**At5g53860 ANGULATA 7, EMBRYO DEFECTIVE 2737, EMBRYO DEFECTIVE 64 in Arabidopsis thaliana [AT5G53860]**

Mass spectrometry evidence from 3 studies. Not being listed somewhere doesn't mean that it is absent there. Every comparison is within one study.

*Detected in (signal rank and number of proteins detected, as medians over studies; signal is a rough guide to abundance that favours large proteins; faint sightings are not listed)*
• seedling; rank 2700 of 4100 (2 studies, 2500 to 2900)

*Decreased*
• nitrogen starvation vs control with nitrogen, in Arabidopsis thaliana Col-0 plants: 3.4x (n=4)
• nitrogen starvation vs control with nitrogen, in atg5 knockout, in Arabidopsis thaliana plants: 3.1x (n=4)
• nitrogen starvation vs control with nitrogen, in atg7 knockout, in Arabidopsis thaliana plants: 2.7x (n=4)
• nitrogen starvation vs control with nitrogen, in atg8 nine-gene mutant, in Arabidopsis thaliana plants: quantified only in atg8 control (n=4)